## GATC, Glutamyl-tRNA(Gln) amidotransferase subunit C, chloroplastic/mitochondrial, Arabidopsis thaliana

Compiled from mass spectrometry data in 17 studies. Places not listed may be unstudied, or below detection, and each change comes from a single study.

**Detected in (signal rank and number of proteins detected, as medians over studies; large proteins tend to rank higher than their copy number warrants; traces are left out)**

  leaf — #1200 of 2900 (6 studies, 840 to 1700)
  seedling — #1800 of 5000 (7 studies, 1100 to 4300)
  whole plant — #2500 of 4300 (2 studies, 2400 to 2500)
  leaf epidermis — #2400 of 3700 (1 study)

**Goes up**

  24 h white light vs 0 h (etiolated), in whole seedlings of Arabidopsis thaliana Col-0 grown 3 days in the dark: 1.5× (n=3)
  72 h white light vs 0 h (etiolated), in whole seedlings of Arabidopsis thaliana Col-0 grown 3 days in the dark: 2.4× (n=3)
  96 h white light vs 0 h (etiolated), in whole seedlings of Arabidopsis thaliana Col-0 grown 3 days in the dark: 2.4× (n=3)

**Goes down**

  iron deficiency vs control, in rosette leaves of hydroponically grown Arabidopsis thaliana Col-0 plants: 1.5× (n=4)
  simultaneous copper and iron deficiency vs control, in rosette leaves of hydroponically grown Arabidopsis thaliana Col-0 plants: 1.9× (n=4)
  pNHP2 line vs wild type, in leaves of 28-day-old Arabidopsis thaliana plants: 1.5× (n=3)
  lon1-1 mutant vs wild type Col-0, in 8-day-old dark-grown seedlings of Arabidopsis thaliana: 1.7× (n=3)
  carbon starvation vs control with carbon, in atg5 knockout, in Arabidopsis thaliana plants: 1.7× (n=4)
  nitrogen starvation vs control with nitrogen, in atg5 knockout, in Arabidopsis thaliana plants: 1.7× (n=4)
  carbon starvation vs control with carbon, in atg7 knockout, in Arabidopsis thaliana plants: 1.5× (n=4)
  nitrogen starvation vs control with nitrogen, in atg7 knockout, in Arabidopsis thaliana plants: 2.4× (n=4)